Mus musculus Integrator complex subunit 9 (Ints9)

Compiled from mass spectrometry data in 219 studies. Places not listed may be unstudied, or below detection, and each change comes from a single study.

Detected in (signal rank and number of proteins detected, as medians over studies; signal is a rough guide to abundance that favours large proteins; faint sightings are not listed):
- CGR8 cells: #1300 of 6000 (1 study)
- retinal progenitor cells: #1300 of 4700 (1 study)
- ML-1 cells: #1800 of 7000 (1 study)
- pluripotent stem cells: #1800 of 7000 (1 study)
- γδT17 cells: #1700 of 6100 (1 study)
- activated B cells: #2000 of 7800 (2 studies, 1600 to 2300)
- somites: #2000 of 7500 (1 study)
- blood progenitor cells: #2100 of 8300 (1 study)
- embryo head: #2000 of 7400 (1 study)
- anterior presomitic mesoderm: #2000 of 7500 (1 study)
- posterior presomitic mesoderm: #2000 of 7400 (1 study)
- activated splenocytes: #1800 of 5000 (1 study)
- lymph node T cells: #2100 of 7000 (1 study)
- head: #2000 of 5800 (1 study)
- spinal cord neural stem cells: #1900 of 5400 (1 study)
- neural stem cells: #2200 of 6500 (2 studies, 2100 to 2400)
- gastruloids: #2000 of 5000 (1 study)
- B cells: #2300 of 6800 (2 studies, 1600 to 3000)
- E0771 cells: #2200 of 6000 (1 study)
- Th2 cells: #2500 of 7200 (2 studies, 2000 to 2900)
- spleen B cells: #2300 of 5900 (2 studies)
- C2C12 cells: #2500 of 7200 (1 study)
- lineage-negative bone marrow cells: #1900 of 4000 (1 study)
- small intestine: #2500 of 6900 (1 study)
- embryo: #2200 of 5400 (2 studies, 2000 to 2400)
- neocortex: #2200 of 5100 (1 study)
- CD4+ T cells: #2600 of 7100 (7 studies, 2100 to 3100)
- spermatogonia: #2400 of 5900 (2 studies, 1800 to 3000)
- spleen T cells: #1800 of 3300 (1 study)
- testis: #2900 of 8400 (3 studies, 2800 to 4600)
- CD8+ T cells: #2700 of 6800 (10 studies, middle half 2200 to 2700)
- colon epithelial cells: #2700 of 6800 (3 studies, 2100 to 4000)
- naive CD8+ T cells: #2100 of 4300 (1 study)
- Th17 cells: #2600 of 6000 (1 study)
- T cells: #2600 of 6100 (3 studies, 1600 to 3000)
- embryonic stem cells: #2400 of 5000 (23 studies, middle half 1900 to 3100)
- bone marrow pro/pre-B cells: #2200 of 4200 (1 study)
- thymus: #3100 of 7900 (2 studies, 2700 to 3500)
- AML cells: #2600 of 5600 (1 study)
- hepatoma cells: #3200 of 8600 (1 study)
- kidney glomerulus: #3300 of 8800 (1 study)
- LLC cells: #2600 of 5500 (1 study)
- cytotoxic T cells: #2900 of 6600 (5 studies, 2500 to 3300)
- pancreatic islets: #3200 of 8400 (3 studies, 3100 to 4500)
- preCFU-E bone marrow progenitors: #2400 of 4400 (1 study)
- MII oocytes: #2600 of 5200 (2 studies, 2400 to 2800)
- round spermatids: #3000 of 7000 (1 study)
- bEnd.3 cells: #2700 of 5600 (1 study)
- podocytes: #3100 of 7400 (1 study)
- Ba/F3 cells: #2600 of 4900 (3 studies, 2000 to 2900)
- B16-F10 cells: #3200 of 7400 (1 study)
- natural killer cells: #2600 of 4600 (1 study)
- spermatocytes: #3200 of 7000 (1 study)
- AML12 cells: #2900 of 5800 (2 studies, 2600 to 3300)
- glomeruli: #3800 of 9700 (1 study)
- microglia: #3400 of 7400 (3 studies, 3100 to 6500)
- bone marrow inflammatory monocytes: #3200 of 6700 (1 study)
- T-cell blasts: #2500 of 4100 (1 study)
- preosteoclasts: #3000 of 5600 (1 study)
- Pfa1 cells: #2600 of 4100 (1 study)
- iKras PDAC cells: #2900 of 5100 (1 study)
- MutuDC cells: #3200 of 6400 (1 study)
- late 1-cell embryo: #2900 of 5200 (2 studies, 2500 to 3300)
- skin fibroblasts: #3000 of 5400 (1 study)
- pancreatic epithelial cells: #3000 of 5400 (1 study)
- colon epithelium (Mus musculus with Citrobacter rodentium): #3300 of 6300 (1 study)
- bone marrow: #3600 of 7600 (2 studies, 3300 to 4000)
- B16 cells: #3100 of 5600 (1 study)
- embryonic fibroblasts: #3400 of 6700 (12 studies, middle half 2700 to 3900)
- naive CD4+ T cells: #2800 of 4500 (1 study)
- marginal zone B cells: #2900 of 4900 (1 study)
- splenic marginal zone B cells: #2900 of 4900 (1 study)
- preMegE bone marrow progenitors: #2700 of 4200 (1 study)
- N9 microglia: #3400 of 6300 (1 study)
- embryonic cerebral cortex: #3300 of 6200 (2 studies, 3200 to 3400)
- kidney medullary cells: #2700 of 4200 (1 study)
- fibroblasts: #3400 of 6400 (2 studies, 2300 to 4400)
- BMA3.1A7 cells: #3200 of 5500 (1 study)
- mIMCD-3 cells: #3000 of 5100 (2 studies, 3000 to 3100)
- neuroblastoma tumor: #3900 of 8200 (2 studies, 3700 to 4100)
- primary myoblasts: #3100 of 5000 (2 studies, 2700 to 3500)
- lung adenocarcinoma cells: #3200 of 5500 (1 study)
- spinal cord macrophages: #4000 of 8400 (1 study)
- muscle stem cells: #3400 of 5800 (2 studies, 3100 to 3600)
- intestinal organoids: #3200 of 5300 (2 studies, 3100 to 3300)
- ovary: #3700 of 6900 (2 studies, 3300 to 4000)
- spinal cord stem cell cultures: #3900 of 7700 (1 study)
- Paneth cells (Mus musculus with Salmonella enterica): #3000 of 4600 (1 study)
- intestinal epithelial cells: #3800 of 7300 (1 study)
- IMG microglial cells: #3900 of 7700 (2 studies, 3900 to 4000)
- forebrain: #3900 of 7600 (1 study)
- Paneth cells: #3000 of 4600 (1 study)
- immortalized bone marrow-derived macrophages: #3500 of 5700 (2 studies)
- colon: #4400 of 8800 (3 studies, 4000 to 4400)
- BV-2 cells: #4000 of 7100 (2 studies, 3400 to 4500)
- paw skin: #3900 of 6900 (2 studies, 3800 to 4000)
- blood myeloid cells: #3600 of 6000 (1 study)
- cortical neurons (Mus musculus with West Nile virus): #3300 of 4800 (1 study)
- spleen: #4300 of 8200 (6 studies, 3500 to 4700)
- hepatocytes: #4000 of 7100 (2 studies, 3700 to 4300)
- Neuro-2a cells: #4100 of 7200 (2 studies, 3800 to 4300)
- brain endothelial cells: #4100 of 7200 (1 study)
- retina: #3900 of 6500 (2 studies, 3600 to 4300)
- NSC-34 cells: #3900 of 6300 (1 study)
- RAW264.7 cells: #3900 of 6200 (1 study)
- cerebellum: #3900 of 6300 (4 studies, 2700 to 4600)
- pancreatic cancer cells: #4200 of 7100 (1 study)
- MEF cells: #3600 of 5100 (1 study)
- striatum: #4700 of 8800 (1 study)
- LM3 cells: #3900 of 5800 (1 study)
- liver: #4400 of 7400 (14 studies, middle half 4100 to 4900)
- small cell lung cancer cells: #3900 of 5700 (1 study)
- bone marrow-derived macrophages: #4200 of 6500 (3 studies, 3700 to 4400)
- cortical neurons: #3800 of 5500 (3 studies, 3000 to 4400)
- Hepa 1-6 cells: #4600 of 7800 (1 study)
- ileum: #4100 of 6100 (1 study)
- J774A.1 cells: #4100 of 5900 (1 study)
- distal colon: #4100 of 6000 (1 study)
- large intestine: #4600 of 7300 (1 study)
- cultured microglia: #4600 of 7000 (1 study)
- lung: #4800 of 7400 (8 studies, middle half 3700 to 5100)
- pancreas: #5000 of 7900 (1 study)
- kidney: #5100 of 8200 (3 studies, 3700 to 5300)
- NIH-3T3 cells: #4700 of 6800 (1 study)
- MIN6 cells: #5200 of 8300 (1 study)
- brain: #5800 of 9700 (2 studies, 5700 to 5800)
- hippocampal neurons: #5200 of 8000 (1 study)
- intestine: #5400 of 8000 (1 study)
- primary neurons: #6400 of 9200 (1 study)

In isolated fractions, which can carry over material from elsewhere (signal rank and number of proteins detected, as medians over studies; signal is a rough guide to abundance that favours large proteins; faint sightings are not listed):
- C2C12 cells, nucleus: #430 of 5800 (1 study)
- embryonic stem cells, nuclear extract: #690 of 3800 (1 study)
- liver, pericentric heterochromatin: #540 of 2100 (1 study)
- brain, pericentric heterochromatin: #690 of 2800 (1 study)
- liver, nucleus: #680 of 2800 (1 study)
- pluripotent stem cells, chromatin: #1100 of 5600 (1 study)
- brain, nucleus: #920 of 3100 (1 study)
- embryonic stem cells, nucleus: #1400 of 6700 (1 study)
- embryonic stem cells, chromatin: #1300 of 5700 (2 studies, 800 to 1800)
- bone marrow, cytoplasm: #2300 of 8000 (1 study)

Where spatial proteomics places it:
- nucleus, non-chromatin: E14TG2a cells
- nucleus: liver

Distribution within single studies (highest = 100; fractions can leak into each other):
- blastocyst 100, MII oocytes 98, late 1-cell embryo 95, morula 62, down to 8-cell embryo 36
- microglia 100, BV-2 cells 36, cultured microglia 25
- fractions of neural stem cells: nucleus 100, whole 47, cytosol 44

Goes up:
- primary B cells from mouse lymph nodes, activated in culture | LPS + IL-4 stimulation vs naive | 1.9x (n=3)
- EpCAM+ colonic epithelial cells sorted from distal colon of C57BL/6 mice | wild-type C. rodentium-attached cells (6 dpi) vs uninfected | 1.5x (n=3)
- EpCAM+ colonic epithelial cells sorted from distal colon of C57BL/6 mice | CRM12 C. rodentium-attached cells (6 dpi) vs uninfected | 1.4x (n=3)
- mouse E14Tg2a embryonic stem cells | serum/LIF steady state vs 2iL ground state | 1.6x (n=3)
- liver of mice | advanced NASH (fibrotic) vs normal | 2.3x (n=8)
- mouse RAW264.7 macrophage cells | heat stress vs control | 2.9x (n=3)

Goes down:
- brain of C57BL/6J mice | 4 weeks vs 1 week of age | 2.2x (n=9)
- mini-gut organoids grown from mouse Lgr5+ intestinal stem cells in Matrigel | differentiated enterocyte-like state (Wnt inhibition with IWP-2) vs crypt-like state (Wnt stimulation with CHIR99021) | 2.3x (n=3)
- mini-gut organoids grown in Matrigel from mouse Lgr5+ intestinal stem cells | differentiated (Wnt inhibition, IWP-2) vs crypt-like (Wnt stimulation, CHIR99021) | 2.2x (n=3)
- kidney of C57BL/6J mice | 4 weeks vs 1 week of age | 1.5x (n=10)
- mouse oocytes and preimplantation embryos | late 2-cell embryo vs late 1-cell embryo | 2.2x (n=3)
- acutely isolated (CD11b MACS) microglia from mice | Cln3Δex7/8 homozygous vs control, at 12 months of age | 1.5x (n=4)

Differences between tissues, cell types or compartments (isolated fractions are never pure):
- Mus musculus nuclear extract | kidney vs liver, ZT7 | 1.7x lower (n=3)
- mouse neural stem cells | nucleus vs whole cell input | 2.1x higher (n=4)
- mouse neural stem cells | nucleus vs cytosol | 2.2x higher (n=4)